**PC 43:4**

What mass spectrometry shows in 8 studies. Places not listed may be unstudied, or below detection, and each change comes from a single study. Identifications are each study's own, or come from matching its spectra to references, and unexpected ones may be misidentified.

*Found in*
* sciatic nerve (Mus musculus) — 2 studies
* basal ganglia (Mus musculus) — 2 studies
* cerebellum (Mus musculus) — 2 studies
* hypothalamus (Mus musculus) — 2 studies
* medulla (Mus musculus) — 2 studies
* midbrain (Mus musculus) — 2 studies
* pons (Mus musculus) — 2 studies
* thalamus (Mus musculus) — 2 studies
* kidney (Mus musculus) — 1 study
* blood plasma (Mus musculus) — 1 study
* cerebral cortex (Mus musculus) — 1 study
* hippocampus (Mus musculus) — 1 study
* olfactory bulb (Mus musculus) — 1 study
* distal colon (Rattus norvegicus) — 1 study
* colon (Rattus norvegicus) — 1 study
* intestinal neoplasm (Rattus norvegicus) — 1 study
* blood serum (Rattus norvegicus) — 1 study
* blood plasma (Rattus norvegicus) — 1 study
* hippocampus (Rattus norvegicus) — 1 study
* kidney (Rattus norvegicus) — 1 study

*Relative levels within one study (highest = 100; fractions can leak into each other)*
* Mus musculus: medulla 100, pons 71, thalamus 59, cerebellum 48, down to olfactory bulb 9

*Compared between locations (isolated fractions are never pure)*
* cerebellum vs cerebral cortex — brain regions of 92-week-old wild-type C57BL/6N mice — 3-fold higher (n=16)